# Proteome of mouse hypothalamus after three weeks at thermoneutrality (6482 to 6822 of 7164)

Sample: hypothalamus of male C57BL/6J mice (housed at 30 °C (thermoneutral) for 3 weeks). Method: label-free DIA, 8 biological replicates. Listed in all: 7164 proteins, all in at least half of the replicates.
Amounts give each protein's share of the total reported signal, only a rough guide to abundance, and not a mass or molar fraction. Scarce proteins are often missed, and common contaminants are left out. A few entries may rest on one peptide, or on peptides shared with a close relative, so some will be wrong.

Allograft inflammatory factor 1-like (Aif1l): 2.5 ppm; Excitatory amino acid transporter 3 (Slc1a1): 2.5 ppm; Rho guanine nucleotide exchange factor TIAM2 (Tiam2): 2.5 ppm; Integrator complex assembly factor WDR73 (Wdr73): 2.5 ppm; Large ribosomal subunit protein mL54 (Mrpl54): 2.5 ppm; WD repeat-containing protein 43 (Wdr43): 2.5 ppm; Mediator of RNA polymerase II transcription subunit 20 (Med20): 2.5 ppm, detected in 5 of 8; Intraflagellar transport protein 122 homolog (Ift122): 2.5 ppm; Protein disulfide-isomerase A5 (Pdia5): 2.5 ppm; PCI domain-containing protein 2 (Pcid2): 2.5 ppm; Serine/threonine-protein phosphatase 4 regulatory subunit 1 (Ppp4r1): 2.5 ppm; Interleukin-18 (Il18): 2.5 ppm; Diacylglycerol O-acyltransferase 1 (Dgat1): 2.5 ppm; Rho GTPase-activating protein 27 (Arhgap27): 2.5 ppm, detected in 7 of 8; Leucine repeat adapter protein 25 (Fam89b): 2.5 ppm; Taperin (Tprn): 2.5 ppm; KICSTOR complex protein ITFG2 (Itfg2): 2.5 ppm; Cell division cycle protein 27 homolog (Cdc27): 2.5 ppm; Deoxyhypusine hydroxylase (Dohh): 2.5 ppm; Leucine-rich repeat-containing protein 49 (Lrrc49): 2.5 ppm; BAG family molecular chaperone regulator 1 (Bag1): 2.5 ppm; Polyphosphoinositide phosphatase (Fig4): 2.5 ppm; Mediator of RNA polymerase II transcription subunit 30 (Med30): 2.5 ppm; XK-related protein 7 (Xkr7): 2.5 ppm; Histone PARylation factor 1 (Hpf1): 2.5 ppm; ER lumen protein-retaining receptor 1 (Kdelr1/Kdelr2): 2.5 ppm; PH domain leucine-rich repeat-containing protein phosphatase 2 (Phlpp2): 2.5 ppm; NMDA receptor synaptonuclear signaling and neuronal migration factor (Nsmf): 2.5 ppm; N-acetyltaurine hydrolase (Pter): 2.5 ppm; Nuclear factor 1 A-type (Nfia): 2.5 ppm.
Mitogen-activated protein kinase kinase kinase 13 (Map3k13): 2.5 ppm, detected in 7 of 8; Serum paraoxonase/arylesterase 1 (Pon1): 2.5 ppm; THAP domain-containing protein 11 (Thap11): 2.5 ppm; BBSome complex member BBS4 (Bbs4): 2.4 ppm; Discoidin, CUB and LCCL domain-containing protein 2 (Dcbld2): 2.4 ppm; Integrator complex subunit 5 (Ints5): 2.4 ppm; Mucolipin-3 (Mcoln3): 2.4 ppm; Neurexophilin-2 (Nxph2/Nxph1): 2.4 ppm; TBC1 domain family member 1 (Tbc1d1): 2.4 ppm; Cyclin-dependent kinase 5 activator 2 (Cdk5r2): 2.4 ppm; Epsilon-sarcoglycan (Sgce): 2.4 ppm; BTB/POZ domain-containing protein KCTD21 (Kctd21): 2.4 ppm; Integral membrane protein DGCR2/IDD (Dgcr2): 2.4 ppm; Protein strawberry notch homolog 1 (Sbno1): 2.4 ppm; U3 small nucleolar RNA-interacting protein 2 (Rrp9): 2.4 ppm; Solute carrier family 25 member 32 (Slc25a32): 2.4 ppm; Ubiquitin carboxyl-terminal hydrolase 25 (Usp25): 2.4 ppm; Meckelin (Tmem67): 2.4 ppm; CXADR-like membrane protein (Clmp): 2.4 ppm; Serine/threonine-protein kinase TAO3 (Taok3): 2.4 ppm; XK-related protein 5 (Xkr5): 2.4 ppm; Cadherin-9 (Cdh9/Cdh10/Cdh6): 2.4 ppm; Polypyrimidine tract-binding protein 3 (Ptbp3): 2.4 ppm; Peroxisomal bifunctional enzyme (Ehhadh): 2.4 ppm; Protein capicua homolog (Cic): 2.4 ppm; Centrosomal protein of 131 kDa (Cep131): 2.4 ppm, detected in 7 of 8; 5-hydroxytryptamine receptor 1B (Htr1b): 2.4 ppm; WD repeat and FYVE domain-containing protein 2 (Wdfy2): 2.4 ppm; Dyslexia-associated protein KIAA0319 homolog (Kiaa0319): 2.4 ppm; Actin filament-associated protein 1 (Afap1): 2.4 ppm.
Intraflagellar transport protein 172 homolog (Ift172): 2.4 ppm; U3 small nucleolar ribonucleoprotein protein MPP10 (Mphosph10): 2.4 ppm; Thiamine pyrophosphokinase 1 (Tpk1): 2.4 ppm; Sharpin (Sharpin): 2.4 ppm; Protein Aster-A (Gramd1a): 2.4 ppm; m7GpppN-mRNA hydrolase (Dcp2): 2.4 ppm; Cytosolic carboxypeptidase 6 (Agbl4): 2.3 ppm; Tyrosine-protein phosphatase non-receptor type 2 (Ptpn2): 2.3 ppm, detected in 7 of 8; Leucine-rich repeat and calponin homology domain-containing protein 2 (Lrch2): 2.3 ppm; Exosome complex component 10 (Exosc10): 2.3 ppm; WD repeat-containing protein 19 (Wdr19): 2.3 ppm; Spermatogenesis-associated protein 2-like protein (Spata2l): 2.3 ppm; Ankyrin repeat domain-containing protein SOWAHC (Sowahc): 2.3 ppm; Ephrin type-A receptor 7 (Epha7): 2.3 ppm; Cytochrome P450 4F3 (Cyp4f3): 2.3 ppm; 5-hydroxymethyl-dUMP N-hydrolase (Dnph1): 2.3 ppm; Lon protease homolog 2, peroxisomal (Lonp2): 2.3 ppm; Zinc finger CCCH-type with G patch domain-containing protein (Zgpat): 2.3 ppm; Synaptotagmin-9 (Syt9): 2.3 ppm; Reticulophagy regulator 1 (Retreg1): 2.3 ppm; KN motif and ankyrin repeat domain-containing protein 3 (Kank3): 2.3 ppm; Sulfhydryl oxidase 1 (Qsox1): 2.3 ppm; Ankyrin repeat domain-containing protein 49 (Ankrd49): 2.3 ppm; Vesicle-associated membrane protein 8 (Vamp8): 2.3 ppm; F-box only protein 38 (Fbxo38): 2.3 ppm; E3 ubiquitin-protein ligase RING1 (Ring1): 2.3 ppm; Bystin (Bysl): 2.2 ppm; Disabled homolog 1 (Dab1): 2.2 ppm, detected in 7 of 8; Bone morphogenetic protein receptor type-1A (Bmpr1a): 2.2 ppm; XK-related protein 6 (Xkr6): 2.2 ppm.
Zinc finger matrin-type protein 3 (Zmat3): 2.2 ppm; GH3 domain-containing protein (Ghdc): 2.2 ppm; Guanylate-binding protein 2 (Gbp2): 2.2 ppm; Solute carrier organic anion transporter family member 3A1 (Slco3a1): 2.2 ppm; Proteasome assembly chaperone 3 (Psmg3): 2.2 ppm; Protein Churchill (Churc1): 2.2 ppm; E3 ubiquitin-protein ligase SH3RF1 (Sh3rf1): 2.2 ppm; Nicotinamide/nicotinic acid mononucleotide adenylyltransferase 2 (Nmnat2): 2.2 ppm; Upstream stimulatory factor 1 (Usf1/Usf2): 2.2 ppm; G-protein coupled receptor 151 protein (Gpr151): 2.2 ppm; Dolichyldiphosphatase 1 (Dolpp1): 2.2 ppm, detected in 7 of 8; Ubiquitin thioesterase OTUB2 (Otub2): 2.2 ppm, detected in 7 of 8; Transcription factor Sp3 (Sp3): 2.2 ppm; Tumor suppressor candidate gene 1 protein homolog (Tusc1): 2.2 ppm; Serine/threonine-protein kinase Nek1 (Nek1): 2.2 ppm; Leucine-rich repeat transmembrane neuronal protein 4 (Lrrtm4): 2.2 ppm, detected in 5 of 8; Plasma protease C1 inhibitor (Serping1): 2.2 ppm; Zinc finger and BTB domain-containing protein 20 (Zbtb20): 2.2 ppm; ER degradation-enhancing alpha-mannosidase-like protein 3 (Edem3): 2.2 ppm; Sialate:O-sulfotransferase 1 (Wscd1): 2.2 ppm; Uridine-cytidine kinase 2 (Uck2): 2.2 ppm, detected in 7 of 8; Tetratricopeptide repeat protein 33 (Ttc33): 2.2 ppm; Importin subunit alpha-1 (Kpna2): 2.2 ppm; Volume-regulated anion channel subunit LRRC8B (Lrrc8b): 2.2 ppm, detected in 7 of 8; Kelch domain-containing protein 2 (Klhdc2): 2.2 ppm; Cilia- and flagella-associated protein 300 (Cfap300): 2.2 ppm; Cytosolic Fe-S cluster assembly factor NUBP1 (Nubp1): 2.2 ppm, detected in 7 of 8; Regulator of G-protein signaling 12 (Rgs12): 2.1 ppm; Protein DENND6A (Dennd6a): 2.1 ppm; Methionyl-tRNA formyltransferase, mitochondrial (Mtfmt): 2.1 ppm.
Ataxin-3 (Atxn3): 2.1 ppm; GATOR2 complex protein WDR59 (Wdr59): 2.1 ppm; Coenzyme Q-binding protein COQ10 homolog B, mitochondrial (Coq10b): 2.1 ppm; Muscarinic acetylcholine receptor M2 (Chrm2): 2.1 ppm; Neuronatin (Nnat): 2.1 ppm; General transcription factor 3C polypeptide 1 (Gtf3c1): 2.1 ppm; Zinc finger protein 330 (Znf330): 2.1 ppm; HIG1 domain family member 2A (Higd2a): 2.1 ppm, detected in 7 of 8; Lymphocyte-specific protein 1 (Lsp1): 2.1 ppm; F-box/WD repeat-containing protein 11 (Fbxw11): 2.1 ppm, detected in 7 of 8; Histone deacetylase complex subunit SAP130 (Sap130): 2.1 ppm; NEDD4-like E3 ubiquitin-protein ligase WWP2 (Wwp2): 2.1 ppm; DNA ligase 3 (Lig3): 2.1 ppm; UDP-galactose translocator (Slc35a2): 2.1 ppm; Phosphoinositide-3-kinase-interacting protein 1 (Pik3ip1): 2.1 ppm; Exonuclease 3'-5' domain-containing protein 2 (Exd2): 2.1 ppm, detected in 7 of 8; FH1/FH2 domain-containing protein 3 (Fhod3): 2.1 ppm; Sarcoplasmic/endoplasmic reticulum calcium ATPase 3 (Atp2a3): 2.1 ppm; Transmembrane protein 231 (Tmem231): 2.1 ppm; Muskelin (Mkln1): 2.1 ppm; Ephrin type-A receptor 5 (Epha5/Epha7): 2.1 ppm; Collagen alpha-3(IV) chain (Col4a3): 2.1 ppm, detected in 7 of 8; ATP-binding cassette sub-family C member 4 (Abcc4): 2.1 ppm; Voltage-gated inwardly rectifying potassium channel KCNH2 (Kcnh2): 2.1 ppm; Probable E3 ubiquitin-protein ligase MID2 (Mid2): 2.1 ppm; Protein-associating with the carboxyl-terminal domain of ezrin (Scyl3): 2.1 ppm; Sodium- and chloride-dependent creatine transporter 1 (Slc6a8): 2.1 ppm; Ninjurin-1 (Ninj1): 2.1 ppm; Endothelin-converting enzyme 2 (Ece2/Eef1akmt4-Ece2): 2.1 ppm; Nuclear protein MDM1 (Mdm1): 2.1 ppm.
E3 ubiquitin/ISG15 ligase TRIM25 (Trim25): 2.1 ppm, detected in 6 of 8; Caspase-9 (Casp9): 2.1 ppm; Phosphatidylinositol 3,4,5-trisphosphate-dependent Rac exchanger 2 protein (Prex2): 2.1 ppm; Transmembrane protein 145 (Tmem145): 2.1 ppm; tRNA (uracil-5-)-methyltransferase homolog A (Trmt2a): 2.1 ppm; GA-binding protein alpha chain (Gabpa): 2.1 ppm; Transmembrane reductase CYB561D2 (Cyb561d2): 2.1 ppm; Glucosamine 6-phosphate N-acetyltransferase (Gnpnat1): 2 ppm, detected in 7 of 8; Nck-associated protein 1-like (Nckap1l): 2 ppm; Testis-expressed protein 10 (Tex10): 2 ppm; Sodium-coupled neutral amino acid transporter 7 (Slc38a7): 2 ppm; Pentatricopeptide repeat-containing protein 2, mitochondrial (Ptcd2): 2 ppm; 3-keto-steroid reductase/17-beta-hydroxysteroid dehydrogenase 7 (Hsd17b7): 2 ppm; Large ribosomal subunit protein bL35m (Mrpl35): 2 ppm; Protein CLEC16A (Clec16a): 2 ppm; Platelet endothelial cell adhesion molecule (Pecam1): 2 ppm, detected in 7 of 8; Ribosomal RNA-processing protein 7 homolog A (Rrp7a): 2 ppm; 5-phosphohydroxy-L-lysine phospho-lyase (Phykpl): 2 ppm; Radial spoke head 1 homolog (Rsph1): 2 ppm; Rap guanine nucleotide exchange factor-like 1 (Rapgefl1): 2 ppm; Ubiquitin-ribosomal protein eL40 fusion protein (Uba52): 2 ppm; Signal peptide peptidase-like 2B (Sppl2b): 2 ppm, detected in 7 of 8; PWWP domain-containing DNA repair factor 3A (Pwwp3a): 2 ppm; Protein Noxp20 (Fam114a1): 2 ppm; Nanos homolog 1 (Nanos1): 2 ppm, detected in 7 of 8; Protein FAM81A (Fam81a): 2 ppm; Ribosomal biogenesis protein LAS1L (Las1l): 2 ppm; Methyl-CpG-binding domain protein 2 (Mbd2): 2 ppm, detected in 4 of 8; Myoglobin (Mb): 2 ppm, detected in 7 of 8; Kelch-like ECH-associated protein 1 (Keap1): 2 ppm, detected in 7 of 8.
Calcium-responsive transactivator (Ss18l1): 2 ppm; Sideroflexin-4 (Sfxn4): 2 ppm, detected in 7 of 8; FERM and PDZ domain-containing protein 4 (Frmpd4): 2 ppm; Kinesin-like protein KIF13A (Kif13a): 2 ppm; CCN family member 3 (Ccn3): 2 ppm; Tyrosine-protein kinase Fer (Fer): 2 ppm; Paired amphipathic helix protein Sin3b (Sin3b): 2 ppm; Zinc fingers and homeoboxes protein 3 (Zhx3): 2 ppm; Monocarboxylate transporter 11 (Slc16a11): 2 ppm; Vang-like protein 2 (Vangl2): 2 ppm; Homeobox protein cut-like 1 (Cux1): 2 ppm; Mitochondrial ribonuclease P catalytic subunit (Prorp): 2 ppm; Transcription factor E3 (Tfe3): 2 ppm, detected in 7 of 8; Poly(ADP-ribose) glycohydrolase (Parg): 2 ppm, detected in 7 of 8; Midkine (Mdk): 2 ppm; Neutral amino acid uniporter 4 (Slc36a4): 2 ppm; S-adenosylmethionine decarboxylase proenzyme 2 (Amd2/Amd1): 2 ppm; Sphingosine 1-phosphate receptor 5 (S1pr5): 1.9 ppm; E3 ubiquitin-protein ligase XIAP (Xiap): 1.9 ppm; eIF-2-alpha kinase GCN2 (Eif2ak4): 1.9 ppm; LHFPL tetraspan subfamily member 2 protein (Lhfpl2): 1.9 ppm; tRNA (guanine(27)-N(2))-dimethyltransferase (Trmt1l): 1.9 ppm; REST corepressor 1 (Rcor1): 1.9 ppm; Monocarboxylate transporter 4 (Slc16a3): 1.9 ppm; Formylglycine-generating enzyme (Sumf1): 1.9 ppm; Putative GTP-binding protein 6 (Gtpbp6): 1.9 ppm, detected in 5 of 8; Chemokine-like protein TAFA-5 (Tafa5): 1.9 ppm; CREB-regulated transcription coactivator 3 (Crtc3): 1.9 ppm; SLIT and NTRK-like protein 2 (Slitrk2): 1.9 ppm; Corticosteroid-binding globulin (Serpina6): 1.9 ppm.
Zinc finger matrin-type protein 4 (Zmat4): 1.9 ppm; Thioredoxin domain-containing protein 16 (Txndc16): 1.9 ppm; Potassium voltage-gated channel subfamily KQT member 4 (Kcnq4/Kcnq2): 1.9 ppm, detected in 6 of 8; Transmembrane protein 135 (Tmem135): 1.9 ppm; Copine-8 (Cpne8): 1.9 ppm; Protein PML (Pml): 1.9 ppm; SH3 domain-binding protein 5-like (Sh3bp5l): 1.9 ppm; Transmembrane emp24 domain-containing protein 3 (Tmed3): 1.9 ppm; Nexilin (Nexn): 1.9 ppm; Short transient receptor potential channel 4-associated protein (Trpc4ap): 1.9 ppm; C-X-C motif chemokine 14 (Cxcl14): 1.9 ppm; Probable peptidyl-tRNA hydrolase (Ptrh1): 1.9 ppm; Band 4.1-like protein 5 (Epb41l5): 1.9 ppm; CDK2-associated and cullin domain-containing protein 1 (Cacul1): 1.9 ppm, detected in 7 of 8; YTH domain-containing family protein 2 (Ythdf2): 1.9 ppm; Xyloside xylosyltransferase 1 (Xxylt1): 1.9 ppm; Exportin-6 (Xpo6): 1.9 ppm; tRNA (adenine(58)-N(1))-methyltransferase non-catalytic subunit TRM6 (Trmt6): 1.9 ppm; AN1-type zinc finger protein 3 (Zfand3): 1.9 ppm; Sentrin-specific protease 3 (Senp3): 1.9 ppm; Terminal uridylyltransferase 7 (Tut7): 1.9 ppm; DNA polymerase delta catalytic subunit (Pold1): 1.8 ppm; Autophagy-related protein 101 (Atg101): 1.8 ppm; Activating signal cointegrator 1 complex subunit 1 (Ascc1): 1.8 ppm; Transmembrane protein 59 (Tmem59): 1.8 ppm, detected in 5 of 8; Transmembrane protein 100 (Tmem100): 1.8 ppm; Torsin-2A (Tor2a): 1.8 ppm; Claudin-12 (Cldn12): 1.8 ppm; Bifunctional apoptosis regulator (Bfar): 1.8 ppm; THO complex subunit 7 homolog (Thoc7): 1.8 ppm, detected in 6 of 8.
Guanine nucleotide-binding protein-like 3 (Gnl3): 1.8 ppm; Pleckstrin (Plek): 1.8 ppm; RNA-binding protein 12B-B (Rbm12b2): 1.8 ppm; Coiled-coil domain-containing protein 186 (Ccdc186): 1.8 ppm; Solute carrier family 35 member E3 (Slc35e3): 1.8 ppm; Pannexin-1 (Panx1): 1.8 ppm, detected in 7 of 8; Nephrocystin-1 (Nphp1): 1.8 ppm; Dual specificity tyrosine-phosphorylation-regulated kinase 1B (Dyrk1b): 1.8 ppm; BRCA2 and CDKN1A-interacting protein (Bccip): 1.8 ppm; Peroxisome assembly protein 26 (Pex26): 1.8 ppm; Insulin-like growth factor-binding protein 4 (Igfbp4): 1.8 ppm, detected in 6 of 8; Hexosaminidase D (Hexd): 1.8 ppm, detected in 7 of 8; Succinate dehydrogenase assembly factor 1, mitochondrial (Sdhaf1): 1.8 ppm; Dynein light chain Tctex-type 1 (Dynlt1): 1.8 ppm; Protein FAM50A (Fam50a): 1.8 ppm; Chromodomain-helicase-DNA-binding protein 8 (Chd8): 1.8 ppm, detected in 7 of 8; Mitochondrial import inner membrane translocase subunit Tim17-A (Timm17a): 1.7 ppm, detected in 6 of 8; CAP-Gly domain-containing linker protein 4 (Clip4): 1.7 ppm; Pituitary homeobox 2 (Pitx2): 1.7 ppm; Proton-activated chloride channel (Pacc1): 1.7 ppm, detected in 6 of 8; Mediator of RNA polymerase II transcription subunit 9 (Med9): 1.7 ppm; CXXC-type zinc finger protein 1 (Cxxc1): 1.7 ppm, detected in 6 of 8; Filamin-C (Flnc): 1.7 ppm; Anaphase-promoting complex subunit 7 (Anapc7): 1.7 ppm; Exosome complex component RRP46 (Exosc5): 1.7 ppm; Prostate tumor-overexpressed gene 1 protein homolog (Ptov1): 1.7 ppm; KRR1 small subunit processome component homolog (Krr1): 1.7 ppm; A-type potassium channel modulatory protein KCNIP2 (Kcnip2): 1.7 ppm; Solute carrier organic anion transporter family member 1C1 (Slco1c1): 1.7 ppm, detected in 7 of 8; Polyamine-transporting ATPase 13A2 (Atp13a2): 1.7 ppm, detected in 7 of 8.
Angiomotin (Amot): 1.7 ppm; Mediator of RNA polymerase II transcription subunit 24 (Med24): 1.7 ppm; Zinc finger protein 92 (Zfp92): 1.7 ppm; AP-4 complex subunit mu-1 (Ap4m1): 1.7 ppm; Phospholipid-transporting ATPase ABCA3 (Abca3): 1.7 ppm; SLAIN motif-containing protein 1 (Slain1): 1.7 ppm; Coiled-coil-helix-coiled-coil-helix domain-containing protein 5 (Chchd5): 1.7 ppm, detected in 6 of 8; Leucine-rich repeat transmembrane neuronal protein 3 (Lrrtm3): 1.7 ppm; Synaptotagmin-like protein 5 (Sytl5): 1.7 ppm; RING finger protein 112 (Rnf112): 1.7 ppm; Protein-L-isoaspartate O-methyltransferase domain-containing protein 2 (Pcmtd2): 1.7 ppm; Methenyltetrahydrofolate synthase domain-containing protein (Mthfsd): 1.7 ppm; tRNA pseudouridine synthase-like 1 (Pusl1): 1.7 ppm, detected in 7 of 8; Sialate O-acetylesterase (Siae): 1.7 ppm; Acyl-CoA synthetase short-chain family member 3, mitochondrial (Acss3): 1.7 ppm; Poly(A)-specific ribonuclease PARN (Parn): 1.7 ppm; Guanylate-binding protein 6 (Gbp6): 1.7 ppm; Protein GPR107 (Gpr107): 1.6 ppm; Palmitoyltransferase ZDHHC2 (Zdhhc2): 1.6 ppm; (E2-independent) E3 ubiquitin-conjugating enzyme FATS (D7Ertd443e): 1.6 ppm; Prostaglandin G/H synthase 1 (Ptgs1): 1.6 ppm; RAS guanyl-releasing protein 1 (Rasgrp1): 1.6 ppm; Leptin receptor overlapping transcript-like 1 (Leprotl1): 1.6 ppm; Lipopolysaccharide-binding protein (Lbp): 1.6 ppm; Synaptotagmin-4 (Syt4): 1.6 ppm; Ammonium transporter Rh type A (Rhag): 1.6 ppm, detected in 7 of 8; Alpha-1A adrenergic receptor (Adra1a): 1.6 ppm; GPI ethanolamine phosphate transferase 3, catalytic subunit (Pigo): 1.6 ppm; Voltage-gated delayed rectifier potassium channel KCNH1 (Kcnh1): 1.6 ppm; tRNA (guanine-N(7)-)-methyltransferase (Mettl1): 1.6 ppm.
Ubiquitin carboxyl-terminal hydrolase 33 (Usp33): 1.6 ppm; Mediator of RNA polymerase II transcription subunit 11 (Med11): 1.6 ppm; Centriolar coiled-coil protein of 110 kDa (Ccp110): 1.6 ppm; NF-kappa-B-repressing factor (Nkrf): 1.6 ppm; Steryl-sulfatase (Sts): 1.6 ppm; Nonsense-mediated mRNA decay factor SMG7 (Smg7): 1.6 ppm; Cyclic AMP-dependent transcription factor ATF-2 (Atf2): 1.6 ppm; Protein cornichon homolog 3 (Cnih3): 1.6 ppm; FHF complex subunit HOOK-interacting protein 2B (Fhip2b): 1.6 ppm; Mediator of RNA polymerase II transcription subunit 28 (Med28): 1.6 ppm, detected in 5 of 8; Actin-related protein 8 (Actr8): 1.6 ppm; Phospholipid phosphatase 2 (Plpp2): 1.6 ppm; Rho guanine nucleotide exchange factor 4 (Arhgef4): 1.6 ppm; LIM domain-containing protein 1 (Limd1): 1.6 ppm; Transcription factor SOX-2 (Sox2): 1.6 ppm; Neprilysin (Mme): 1.6 ppm; E3 ubiquitin-protein ligase UBR5 (Ubr5): 1.6 ppm; Immunoglobulin J chain (Jchain): 1.6 ppm, detected in 4 of 8; Serine-rich coiled-coil domain-containing protein 2 (Ccser2): 1.6 ppm, detected in 7 of 8; XIAP-associated factor 1 (Xaf1): 1.6 ppm; RAF proto-oncogene serine/threonine-protein kinase (Raf1): 1.5 ppm; Transcription initiation factor TFIID subunit 10 (Taf10): 1.5 ppm; Pro-glucagon (Gcg): 1.5 ppm; F-box only protein 30 (Fbxo30): 1.5 ppm; Rho GTPase-activating protein 36 (Arhgap36): 1.5 ppm; Leucine-rich repeat-containing protein 58 (Lrrc58): 1.5 ppm; Protein ecdysoneless homolog (Ecd): 1.5 ppm; Kinesin-like protein KIFC2 (Kifc2): 1.5 ppm; DnaJ homolog subfamily C member 15 (Dnajc15): 1.5 ppm, detected in 4 of 8; DNA excision repair protein ERCC-1 (Ercc1): 1.5 ppm.
Dynein regulatory complex protein 8 (Efcab2): 1.5 ppm; EGF domain-specific O-linked N-acetylglucosamine transferase (Eogt): 1.5 ppm; RELT-like protein 1 (Rell1): 1.5 ppm, detected in 6 of 8; Complement C4-B (C4b): 1.5 ppm; Germinal-center associated nuclear protein (Mcm3ap): 1.5 ppm; Torsin-3A (Tor3a): 1.5 ppm; RNA-binding protein 27 (Rbm27): 1.5 ppm; Krev interaction trapped protein 1 (Krit1): 1.5 ppm; VIP peptides (Vip): 1.5 ppm; DNA mismatch repair protein Msh6 (Msh6): 1.5 ppm; Integrator complex subunit 9 (Ints9): 1.5 ppm.